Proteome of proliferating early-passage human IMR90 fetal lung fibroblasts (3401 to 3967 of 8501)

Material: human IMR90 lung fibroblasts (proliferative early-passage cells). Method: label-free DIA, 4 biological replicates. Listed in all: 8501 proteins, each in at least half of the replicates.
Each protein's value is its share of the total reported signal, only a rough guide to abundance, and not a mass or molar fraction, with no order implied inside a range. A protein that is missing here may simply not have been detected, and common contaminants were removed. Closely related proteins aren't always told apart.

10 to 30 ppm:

- A0A0B4J203 receptor protein-tyrosine kinase
- AASS
- ABCB7
- ABHD11
- ABL1
- ABLIM1
- ACAA1
- ACVR1
- ACVR1B
- ADAMTS1
- ADCY3
- AFF3
- AGO2
- AGRN
- AKAP17A
- AKT1S1
- AKT2
- AKT3
- ALDH4A1
- ALDH6A1
- ALG2
- ANKHD1
- ANKLE2
- ANKRD28
- APIP
- ARFGAP2
- ARFIP1
- ARHGAP35
- ARHGAP5
- ARHGEF10
- ARHGEF7
- ARID1A
- ARID5B
- ARIH1
- ARMC8
- ARMC9
- ARMCX1
- ARSB
- AS3MT
- ASCC2
- ASF1A
- ASH2L
- ATF7IP
- ATG5
- ATP11C
- ATP13A3
- ATP6V0A2
- ATP6V1F
- ATP9A
- ATRX
- AURKA
- AURKB
- BABAM2
- BAG5
- BCKDK
- BCL2L13
- BCL7C
- BCS1L
- BDH2
- BIN1
- BNIP2
- BRCC3
- BRD8
- BRD9
- BTN3A3
- C1GALT1C1
- CACNA2D1
- CAMK2G
- CAPN7
- CCDC22
- CCDC25
- CCDC71L
- CCS
- CD68
- CD82
- CDC16
- CDC27
- CDC42EP1
- CDC42EP3
- CDK7
- CDKN2AIP
- CENPV
- CERS5
- CERT1
- CFDP1
- CHD8
- CHLSN
- CHMP2B
- CHMP7
- CHST14
- CLASP2
- CLDND1
- CLEC11A
- CLN6
- CLP1
- CLPB
- CMBL
- CMTM6
- CNNM3
- CNOT3
- CNOT9
- CNPY4
- COA3
- COL8A1
- COMMD4
- COX15
- COX7C
- CPPED1
- CPSF2
- CRLF3
- CRNKL1
- CTDNEP1
- CTIF
- CWC27
- CYP51A1
- DCAF13
- DCAF6
- DCAF7
- DCAKD
- DCN
- DCXR
- DDX10
- DDX41
- DDX49
- DDX51
- DERL2
- DHPS
- DIAPH2
- DICER1
- DIMT1
- DIP2C
- DLC1
- DLGAP4
- DLGAP5
- DNAJA3
- DNAJB6
- DNAJC2
- DNASE2
- DNM1
- DPAGT1
- DSEL
- DSP
- DYNC2H1
- EARS2
- EIF2B2
- EMC4
- EMILIN1
- ENPP1
- ENTPD5
- ENY2
- ERAL1
- ERC1
- ERGIC2
- ERI3
- ESS2
- ETFDH
- EXOC6
- EXOSC1
- EXOSC3
- EXOSC5
- FAM107B
- FAM114A2
- FAM118B
- FAM162A
- FAM91A1
- FCHSD1
- FDX1
- FMR1
- FN3KRP
- FNDC3A
- FNTA
- FOCAD
- FOSL1
- FOXF1
- FOXP1
- FRG1
- FUCA2
- GAA
- GADD45GIP1
- GCLC
- GET4
- GINS2
- GIT2
- GLIPR1
- GLIPR2
- GMDS
- GMPR2
- GNE
- GNPDA2
- GOLM2
- GOSR2
- GPATCH1
- GPR176
- GPSM2
- GREM1
- GRN
- GSK3A
- GSK3B
- GTF2B
- GTF2E2
- GTF3C2
- GULP1
- HACL1
- HDAC4
- HDHD5
- HEATR5B
- HEXIM1
- HGSNAT
- HLA-B
- HMBS
- HOXB5
- HSPA2
- HSPB8
- HTATIP2
- HTATSF1
- IFIT5
- IL7R
- IMP4
- INPP1
- INPPL1
- IPO11
- IQSEC1
- IRF2BPL
- ITGB1BP1
- IVNS1ABP
- JUNB
- KCT2
- KDM2A
- KDM3B
- KIF11
- KIF13B
- KIF23
- KMT2A
- KTI12
- L3HYPDH
- LAMA1
- LAMTOR2
- LAPTM4B
- LCLAT1
- LCMT1
- LEMD3
- LGALS3BP
- LGALS8
- LIG3
- LLPH
- LMBRD1
- LMCD1
- LPCAT3
- LRRC8C
- LUZP1
- LYAR
- MAIP1
- MAN1A2
- MAN1B1
- MAN2A2
- MAP2K4
- MAPRE2
- MAPRE3
- MBD3
- MBLAC2
- MCRIP1
- MED23
- MEST
- MEX3D
- MFAP1
- MFF
- MFSD10
- MICAL3
- MICOS13
- MID1
- MINDY3
- MIX23
- MKI67
- MKRN2
- MOB4
- MORF4L1
- MPC1
- MPC2
- MPDZ
- MPHOSPH10
- MRPL40
- MRPL41
- MRPL46
- MRPL53
- MRPS10
- MRPS12
- MRPS15
- MRPS18B
- MRPS21
- MRPS28
- MRPS5
- MSRA
- MSRB3
- MT-ND5
- MTA1
- MTCL2
- MTIF2
- MTMR6
- MVB12A
- MVD
- MYCBP2
- MYD88
- NACC1
- NCAPG2
- NDC80
- NDFIP1
- NDUFA2
- NDUFAF3
- NDUFAF4
- NECTIN3
- NEDD1
- NF2
- NFKBIB
- NFS1
- NFU1
- NHERF1
- NIBAN1
- NID2
- NIP7
- NKTR
- NME4
- NMI
- NOL10
- NOP14
- NOP16
- NOP53
- NPR2
- NR3C1
- NSD2
- NSUN5
- NT5DC1
- NUDT10
- NUDT9
- NUP35
- OCIAD2
- OGFOD1
- OGFR
- OPA3
- OTUD7B
- PAF1
- PAFAH2
- PAK4
- PANX1
- PBRM1
- PCDHGB5
- PCK2
- PCOLCE
- PDE4DIP
- PDHX
- PDPR
- PEX11B
- PFKFB3
- PHF6
- PHIP
- PHLDB1
- PIEZO1
- PIGU
- PIGV
- PIH1D1
- PIK3R4
- PIP4K2C
- PITHD1
- PKN1
- PLA2G7
- PLEKHA1
- PLEKHO2
- PLSCR3
- PMM1
- PMS1
- PNMA1
- PNPLA6
- PNPO
- POGLUT1
- POGZ
- POLD2
- POLR1G
- POLR2H
- POLR2L
- PPIL3
- PPM1B
- PPP1R10
- PPP1R13L
- PPP1R8
- PPWD1
- PREB
- PRIM2
- PRKG1
- PROCR
- PRRC2A
- PSME4
- PTPN12
- PTPN9
- PTPRK
- PUS1
- QRICH1
- RAB22A
- RAB33B
- RAB43
- RABAC1
- RABEP1
- RABGGTB
- RABIF
- RABL3
- RACGAP1
- RAPGEF1
- RBBP6
- RBM22
- RBM26
- RBM4
- RBP1
- RCL1
- REPS1
- RETREG3
- RETSAT
- RFK
- RFT1
- RIN1
- RIPOR1
- RNF149
- RNF2
- RNF25
- RNF40
- RPAP3
- RPP30
- RPP40
- RRP1
- RSL24D1
- RUSF1
- SCAF4
- SCD
- SCFD2
- SCO2
- SCPEP1
- SCRIB
- SDC1
- SDC4
- SDF2L1
- SEL1L
- SELENOH
- SELENOT
- SETD7
- SF3B5
- SFSWAP
- SFT2D2
- SGPP1
- SH2B1
- SH3D19
- SIL1
- SIN3A
- SLC12A9
- SLC15A4
- SLC20A1
- SLC25A25
- SLC27A1
- SLC29A1
- SLC30A9
- SLC35E1
- SLC38A5
- SLC44A1
- SLC4A1AP
- SLC6A6
- SLC7A11
- SMN1
- SNAP23
- SNRNP27
- SPC25
- SPG21
- SPIN1
- SPPL2A
- SREK1
- SRGAP2
- STAG2
- STAMBP
- STAMBPL1
- STK3
- SUPT4H1
- SUV39H1
- SYVN1
- TACC2
- TAF2
- TAOK1
- TAP2
- TASOR
- TBC1D10B
- TBC1D5
- TECPR1
- TERF2IP
- TFB1M
- TFCP2
- TFE3
- THOC1
- TIMM23
- TMCO3
- TMED3
- TMEM104
- TMEM147
- TMEM181
- TMEM201
- TMEM230
- TMEM9B
- TMOD2
- TMUB2
- TNFRSF10B
- TOR1B
- TOR2A
- TOX4
- TP53BP2
- TP53RK
- TPMT
- TPX2
- TRAF3IP1
- TRAF6
- TRAPPC13
- TRAPPC6B
- TRIM44
- TRIM56
- TRIP4
- TRMT6
- TRNT1
- TRO
- TRRAP
- TTC1
- TTC9C
- TTI1
- TTI2
- TXNL4A
- TXNRD2
- UBAP2
- UBE2C
- UBE2G1
- UBE2T
- UBE4A
- UBR1
- UBR2
- UQCC6
- URB1
- USF2
- USP24
- USP4
- USP48
- USP8
- UTP11
- UTP25
- UVRAG
- VPS26C
- VPS35L
- VPS41
- VPS53
- WASHC3
- WDR55
- WDR6
- WNK1
- XAB2
- XPO6
- YIPF6
- YTHDC1
- ZC2HC1A
- ZC3H14
- ZC3H18
- ZC3HC1
- ZFP91
- ZFPL1
- ZMAT2
- ZMYM4
- ZNF185
- ZNF598
- ZNRD2